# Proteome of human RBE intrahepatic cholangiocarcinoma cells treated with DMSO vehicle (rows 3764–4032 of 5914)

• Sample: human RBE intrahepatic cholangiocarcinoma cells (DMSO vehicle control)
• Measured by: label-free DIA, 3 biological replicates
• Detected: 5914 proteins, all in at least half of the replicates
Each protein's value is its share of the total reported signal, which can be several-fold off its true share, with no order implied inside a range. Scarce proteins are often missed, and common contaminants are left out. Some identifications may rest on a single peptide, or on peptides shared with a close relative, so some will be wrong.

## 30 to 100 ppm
Symbol,Accession,Description
AAMDC,Q9H7C9,Mth938 domain-containing protein
AFAP1,Q8N556,Actin filament-associated protein 1
AGFG2,O95081,Arf-GAP domain and FG repeat-containing protein 2
AGO3,Q9H9G7,Protein argonaute-3
AGPAT2,O15120,1-acyl-sn-glycerol-3-phosphate acyltransferase beta
AIDA,Q96BJ3,"Axin interactor, dorsalization-associated protein"
ARAF,P10398,Serine/threonine-protein kinase A-Raf
ARF5,P84085,ADP-ribosylation factor 5
ARFGAP1,Q8N6T3,ADP-ribosylation factor GTPase-activating protein 1
ARHGAP11A,Q6P4F7,Rho GTPase-activating protein 11A
ARHGEF10,O15013,Rho guanine nucleotide exchange factor 10
ARHGEF17,Q96PE2,Rho guanine nucleotide exchange factor 17
ARIH2,O95376,E3 ubiquitin-protein ligase ARIH2
ARL8B,Q9NVJ2,ADP-ribosylation factor-like protein 8B
ARSA,P15289,Arylsulfatase A
ATAD2,Q6PL18,ATPase family AAA domain-containing protein 2
ATF6,P18850,Cyclic AMP-dependent transcription factor ATF-6 alpha
ATP11C,Q8NB49,Phospholipid-transporting ATPase IG
ATP2B1,P20020,Plasma membrane calcium-transporting ATPase 1
BAG5,Q9UL15,BAG family molecular chaperone regulator 5
BAZ1A,Q9NRL2,Bromodomain adjacent to zinc finger domain protein 1A
BCAM,P50895,Basal cell adhesion molecule
BIRC5,O15392,Baculoviral IAP repeat-containing protein 5
BPNT2,Q9NX62,"Golgi-resident adenosine 3',5'-bisphosphate 3'-phosphatase"
BRD7,Q9NPI1,Bromodomain-containing protein 7
BRIX1,Q8TDN6,Ribosome biogenesis protein BRX1 homolog
C1GALT1C1,Q96EU7,C1GALT1-specific chaperone 1
CAMK2G,Q13555,Calcium/calmodulin-dependent protein kinase type II subunit gamma
CAPS,Q13938,Calcyphosin
CARMIL1,Q5VZK9,F-actin-uncapping protein LRRC16A
CBX8,Q9HC52,Chromobox protein homolog 8
CCAR1,Q8IX12,Cell division cycle and apoptosis regulator protein 1
CCDC126,Q96EE4,Coiled-coil domain-containing protein 126
CCDC51,Q96ER9,Mitochondrial potassium channel
CCDC6,Q16204,Coiled-coil domain-containing protein 6
CEP170,Q5SW79,Centrosomal protein of 170 kDa
CEP43,O95684,Centrosomal protein 43
CHD1,O14646,Chromodomain-helicase-DNA-binding protein 1
CMAS,Q8NFW8,N-acylneuraminate cytidylyltransferase
CNIH4,Q9P003,Protein cornichon homolog 4
COMMD6,Q7Z4G1,COMM domain-containing protein 6
COQ6,Q9Y2Z9,"Ubiquinone biosynthesis monooxygenase COQ6, mitochondrial"
CPSF3,Q9UKF6,Cleavage and polyadenylation specificity factor subunit 3
CRYZL1,O95825,Quinone oxidoreductase-like protein 1
CSNK1G2,P78368,Casein kinase I isoform gamma-2
CSNK2B,P67870,Casein kinase II subunit beta
CSTB,P04080,Cystatin-B
CTDP1,Q9Y5B0,RNA polymerase II subunit A C-terminal domain phosphatase
CTU2,Q2VPK5,Cytoplasmic tRNA 2-thiolation protein 2
DCAF1,Q9Y4B6,DDB1- and CUL4-associated factor 1
DCAKD,Q8WVC6,Dephospho-CoA kinase domain-containing protein
DDB2,Q92466,DNA damage-binding protein 2
DENND11,A4D1U4,DENN domain-containing protein 11
DENND6A,Q8IWF6,Protein DENND6A
DHCR24,Q15392,Delta(24)-sterol reductase
DHRS7,Q9Y394,Dehydrogenase/reductase SDR family member 7
DHX57,Q6P158,Putative ATP-dependent RNA helicase DHX57
DNAH6,Q9C0G6,Dynein axonemal heavy chain 6
DNTTIP1,Q9H147,Deoxynucleotidyltransferase terminal-interacting protein 1
DPH2,Q9BQC3,2-(3-amino-3-carboxypropyl)histidine synthase subunit 2
DPP7,Q9UHL4,Dipeptidyl peptidase 2
DTX3L,Q8TDB6,E3 ubiquitin-protein ligase DTX3L
EEPD1,Q7L9B9,Endonuclease/exonuclease/phosphatase family domain-containing protein 1
EIF2B2,P49770,Translation initiation factor eIF2B subunit beta
EIF3H,O15372,Eukaryotic translation initiation factor 3 subunit H
EIF4EBP1,Q13541,Eukaryotic translation initiation factor 4E-binding protein 1
ELOF1,P60002,Transcription elongation factor 1 homolog
EMC9,Q9Y3B6,ER membrane protein complex subunit 9
EP400,Q96L91,E1A-binding protein p400
ERCC3,P19447,General transcription and DNA repair factor IIH helicase/translocase subunit XPB
EZH2,Q15910,Histone-lysine N-methyltransferase EZH2
FAM177A1,Q8N128,Protein FAM177A1
FBXO7,Q9Y3I1,F-box only protein 7
FCHO2,Q0JRZ9,F-BAR domain only protein 2
FLYWCH2,Q96CP2,FLYWCH family member 2
FN3KRP,Q9HA64,Ketosamine-3-kinase
FTSJ1,Q9UET6,tRNA (cytidine(32)/guanosine(34)-2'-O)-methyltransferase
GALK2,Q01415,N-acetylgalactosamine kinase
GGA2,Q9UJY4,ADP-ribosylation factor-binding protein GGA2
GPATCH1,Q9BRR8,G patch domain-containing protein 1
GPC6,Q9Y625,Glypican-6
GPN1,Q9HCN4,GPN-loop GTPase 1
GRK6,P43250,G protein-coupled receptor kinase 6
GTF3C2,Q8WUA4,General transcription factor 3C polypeptide 2
H6PD,O95479,GDH/6PGL endoplasmic bifunctional protein
HCCS,P53701,Holocytochrome c-type synthase
HDAC1,Q13547,Histone deacetylase 1
HDAC10,Q969S8,Polyamine deacetylase HDAC10
HDAC3,O15379,Histone deacetylase 3
HDGFL2,Q7Z4V5,Hepatoma-derived growth factor-related protein 2
HELZ,P42694,Probable helicase with zinc finger domain
HFE,Q30201,Hereditary hemochromatosis protein
HIGD2A,Q9BW72,"HIG1 domain family member 2A, mitochondrial"
HLA-B,P01889,"HLA class I histocompatibility antigen, B alpha chain"
HMG20A,Q9NP66,High mobility group protein 20A
HMG20B,Q9P0W2,SWI/SNF-related matrix-associated actin-dependent regulator of chromatin subfamily E member 1-related
HMGCS1,Q01581,"Hydroxymethylglutaryl-CoA synthase, cytoplasmic"
IFT172,Q9UG01,Intraflagellar transport protein 172 homolog
IGSF3,O75054,Immunoglobulin superfamily member 3
IRF3,Q14653,Interferon regulatory factor 3
IVD,P26440,"Isovaleryl-CoA dehydrogenase, mitochondrial"
IVNS1ABP,Q9Y6Y0,Influenza virus NS1A-binding protein
IWS1,Q96ST2,Protein IWS1 homolog
JAG1,P78504,Protein jagged-1
KIF13A,Q9H1H9,Kinesin-like protein KIF13A
KIF20B,Q96Q89,Kinesin-like protein KIF20B
KLC4,Q9NSK0,Kinesin light chain 4
L1CAM,P32004,Neural cell adhesion molecule L1
LAS1L,Q9Y4W2,Ribosomal biogenesis protein LAS1L
LCMT1,Q9UIC8,Leucine carboxyl methyltransferase 1
LIMS1,P48059,LIM and senescent cell antigen-like-containing domain protein 1
LRP10,Q7Z4F1,Low-density lipoprotein receptor-related protein 10
MAP2K4,P45985,Dual specificity mitogen-activated protein kinase kinase 4
MAPK3,P27361,Mitogen-activated protein kinase 3
MAPK9,P45984,Mitogen-activated protein kinase 9
MAPKAPK2,P49137,MAP kinase-activated protein kinase 2
MCAM,P43121,Cell surface glycoprotein MUC18
MCU,Q8NE86,"Calcium uniporter protein, mitochondrial"
MEAK7,Q6P9B6,MTOR-associated protein MEAK7
MMUT,P22033,"Methylmalonyl-CoA mutase, mitochondrial"
MNAT1,P51948,CDK-activating kinase assembly factor MAT1
MPC2,O95563,Mitochondrial pyruvate carrier 2
MPRIP,Q6WCQ1,Myosin phosphatase Rho-interacting protein
MRPL14,Q6P1L8,Large ribosomal subunit protein uL14m
MRPL24,Q96A35,Large ribosomal subunit protein uL24m
MRPL47,Q9HD33,Large ribosomal subunit protein uL29m
MRPS25,P82663,Small ribosomal subunit protein mS25
MTFMT,Q96DP5,"Methionyl-tRNA formyltransferase, mitochondrial"
MYO19,Q96H55,Unconventional myosin-XIX
MYO9B,Q13459,Unconventional myosin-IXb
NAGLU,P54802,Alpha-N-acetylglucosaminidase
NCAPD3,P42695,Condensin-2 complex subunit D3
NDC1,Q9BTX1,Nucleoporin NDC1
NDC80,O14777,Kinetochore protein NDC80 homolog
NDOR1,Q9UHB4,NADPH-dependent diflavin oxidoreductase 1
NF2,P35240,Merlin
NHERF2,Q15599,Na(+)/H(+) exchange regulatory cofactor NHE-RF2
NOL11,Q9H8H0,Nucleolar protein 11
NSMCE4A,Q9NXX6,Non-structural maintenance of chromosomes element 4 homolog A
NUDCD3,Q8IVD9,NudC domain-containing protein 3
OGFR,Q9NZT2,Opioid growth factor receptor
OSTF1,Q92882,Osteoclast-stimulating factor 1
OXR1,C9JY63,Oxidation resistance protein 1
PACS1,Q6VY07,Phosphofurin acidic cluster sorting protein 1
PAK4,O96013,Serine/threonine-protein kinase PAK 4
PAN2,Q504Q3,PAN2-PAN3 deadenylation complex catalytic subunit PAN2
PARL,Q9H300,"Presenilin-associated rhomboid-like protein, mitochondrial"
PAXBP1,Q9Y5B6,PAX3- and PAX7-binding protein 1
PDIA5,Q14554,Protein disulfide-isomerase A5
PES1,O00541,Pescadillo homolog
PHAX,Q9H814,Phosphorylated adapter RNA export protein
PHLDB2,Q86SQ0,Pleckstrin homology-like domain family B member 2
PIP4K2C,Q8TBX8,Phosphatidylinositol 5-phosphate 4-kinase type-2 gamma
PKNOX2,Q96KN3,Homeobox protein PKNOX2
PKP4,Q99569,Plakophilin-4
PLEKHN1,Q494U1,Pleckstrin homology domain-containing family N member 1
PLXNA1,Q9UIW2,Plexin-A1
PNKP,Q96T60,Bifunctional polynucleotide phosphatase/kinase
POLE4,Q9NR33,DNA polymerase epsilon subunit 4
POLR2K,P53803,"DNA-directed RNA polymerases I, II, and III subunit RPABC4"
POLR2L,P62875,"DNA-directed RNA polymerases I, II, and III subunit RPABC5"
POLRMT,O00411,"DNA-directed RNA polymerase, mitochondrial"
PPAN,Q9NQ55,Suppressor of SWI4 1 homolog
PPDPF,Q9H3Y8,Pancreatic progenitor cell differentiation and proliferation factor
PPFIBP1,Q86W92,Liprin-beta-1
PPP2R1B,P30154,Serine/threonine-protein phosphatase 2A 65 kDa regulatory subunit A beta isoform
PPP4R3A,Q6IN85,Serine/threonine-protein phosphatase 4 regulatory subunit 3A
PRC1,O43663,Protein regulator of cytokinesis 1
PRIM1,P49642,DNA primase small subunit
PRKCI,P41743,Protein kinase C iota type
PRKD2,Q9BZL6,Serine/threonine-protein kinase D2
PRKD3,O94806,Serine/threonine-protein kinase D3
PRORP,O15091,Mitochondrial ribonuclease P catalytic subunit
PRR3,P79522,Proline-rich protein 3
PSME2,Q9UL46,Proteasome activator complex subunit 2
PTK7,Q13308,Inactive tyrosine-protein kinase 7
PTPRE,P23469,Receptor-type tyrosine-protein phosphatase epsilon
PUM2,Q8TB72,Pumilio homolog 2
PYM1,Q9BRP8,Partner of Y14 and mago
QRICH1,Q2TAL8,Transcriptional regulator QRICH1
RAF1,P04049,RAF proto-oncogene serine/threonine-protein kinase
RHPN2,Q8IUC4,Rhophilin-2
RIPK1,Q13546,Receptor-interacting serine/threonine-protein kinase 1
RNF114,Q9Y508,E3 ubiquitin-protein ligase RNF114
RNF169,Q8NCN4,E3 ubiquitin-protein ligase RNF169
RNF187,Q5TA31,E3 ubiquitin-protein ligase RNF187
RPAP1,Q9BWH6,RNA polymerase II-associated protein 1
RPUSD2,Q8IZ73,Pseudouridylate synthase RPUSD2
RSBN1,Q5VWQ0,Lysine-specific demethylase 9
RTN4RL2,Q86UN3,Reticulon-4 receptor-like 2
RUSF1,Q96GQ5,RUS family member 1
RXRB,P28702,Retinoic acid receptor RXR-beta
SAMD1,Q6SPF0,Sterile alpha motif domain-containing protein 1
SCAMP2,O15127,Secretory carrier-associated membrane protein 2
SCRN2,Q96FV2,Secernin-2
SDF2,Q99470,Stromal cell-derived factor 2
SDR39U1,F6RWC2,Epimerase family protein SDR39U1
SEL1L2,Q5TEA6,Protein sel-1 homolog 2
SEPHS2,Q99611,"Selenide, water dikinase 2"
SETD3,Q86TU7,Actin-histidine N-methyltransferase
SF3B4,Q15427,Splicing factor 3B subunit 4
SFT2D3,Q587I9,Vesicle transport protein SFT2C
SKIC8,Q9GZS3,Superkiller complex protein 8
SLC25A20,O43772,Mitochondrial carnitine/acylcarnitine carrier protein
SLC35F2,Q8IXU6,Solute carrier family 35 member F2
SLC38A2,Q96QD8,Sodium-coupled neutral amino acid symporter 2
SLC7A8,Q9UHI5,Large neutral amino acids transporter small subunit 2
SMAD5,Q99717,Mothers against decapentaplegic homolog 5
SMAP,O00193,Small acidic protein
SNX12,Q9UMY4,Sorting nexin-12
SNX18,Q96RF0,Sorting nexin-18
SOAT1,P35610,Sterol O-acyltransferase 1
SPAG7,O75391,Sperm-associated antigen 7
SPECC1,Q5M775,Cytospin-B
SPG11,Q96JI7,Spatacsin
SPG21,Q9NZD8,Maspardin
SPINT2,O43291,Kunitz-type protease inhibitor 2
SPTBN2,O15020,"Spectrin beta chain, non-erythrocytic 2"
STK17A,Q9UEE5,Serine/threonine-protein kinase 17A
STRN4,Q9NRL3,Striatin-4
SYMPK,Q92797,Symplekin
TACSTD2,P09758,Tumor-associated calcium signal transducer 2
TAF3,Q5VWG9,Transcription initiation factor TFIID subunit 3
TAF7,Q15545,Transcription initiation factor TFIID subunit 7
TBC1D17,Q9HA65,TBC1 domain family member 17
TBC1D2,Q9BYX2,TBC1 domain family member 2A
TBK1,Q9UHD2,Serine/threonine-protein kinase TBK1
TFB1M,Q8WVM0,"Dimethyladenosine transferase 1, mitochondrial"
TFIP11,Q9UBB9,Tuftelin-interacting protein 11
TFPI,P10646,Tissue factor pathway inhibitor
TGFBI,Q15582,Transforming growth factor-beta-induced protein ig-h3
TGS1,Q96RS0,Trimethylguanosine synthase
THADA,Q6YHU6,tRNA (32-2'-O)-methyltransferase regulator THADA
TIMM13,Q9Y5L4,Mitochondrial import inner membrane translocase subunit Tim13
TIMM22,Q9Y584,Mitochondrial import inner membrane translocase subunit Tim22
TIMM44,O43615,Mitochondrial import inner membrane translocase subunit TIM44
TMEM160,Q9NX00,Transmembrane protein 160
TMEM245,Q9H330,Transmembrane protein 245
TMEM30A,Q9NV96,Cell cycle control protein 50A
TMT1A,Q9H8H3,Thiol S-methyltransferase TMT1A
TMUB1,Q9BVT8,Transmembrane and ubiquitin-like domain-containing protein 1
TOM1,O60784,Target of Myb1 membrane trafficking protein
TOMM7,Q9P0U1,Mitochondrial import receptor subunit TOM7 homolog
TRAM2,Q15035,Translocating chain-associated membrane protein 2
TRIM33,Q9UPN9,E3 ubiquitin-protein ligase TRIM33
TSEN54,Q7Z6J9,tRNA-splicing endonuclease subunit Sen54
TTC27,Q6P3X3,Tetratricopeptide repeat protein 27
TUBAL3,A6NHL2,Tubulin alpha chain-like 3
TUT7,Q5VYS8,Terminal uridylyltransferase 7
TXNRD2,Q9NNW7,"Thioredoxin reductase 2, mitochondrial"
TYMP,P19971,Thymidine phosphorylase
UBE2S,Q16763,Ubiquitin-conjugating enzyme E2 S
USP3,Q9Y6I4,Ubiquitin carboxyl-terminal hydrolase 3
USP36,Q9P275,Ubiquitin carboxyl-terminal hydrolase 36
USP48,Q86UV5,Ubiquitin carboxyl-terminal hydrolase 48
UTP15,Q8TED0,U3 small nucleolar RNA-associated protein 15 homolog
VPS18,Q9P253,Vacuolar protein sorting-associated protein 18 homolog
VPS26C,O14972,Vacuolar protein sorting-associated protein 26C
VPS37A,Q8NEZ2,Vacuolar protein sorting-associated protein 37A
VPS37B,Q9H9H4,Vacuolar protein sorting-associated protein 37B
VTI1A,Q96AJ9,Vesicle transport through interaction with t-SNAREs homolog 1A
WASHC2C,Q9Y4E1,WASH complex subunit 2C
WDR11,Q9BZH6,WD repeat-containing protein 11
WDR73,Q6P4I2,Integrator complex assembly factor WDR73
XRCC3,O43542,DNA repair protein XRCC3
XYLB,O75191,Xylulose kinase
XYLT2,Q9H1B5,Xylosyltransferase 2
ZC3H18,Q86VM9,Zinc finger CCCH domain-containing protein 18
ZFYVE16,Q7Z3T8,Zinc finger FYVE domain-containing protein 16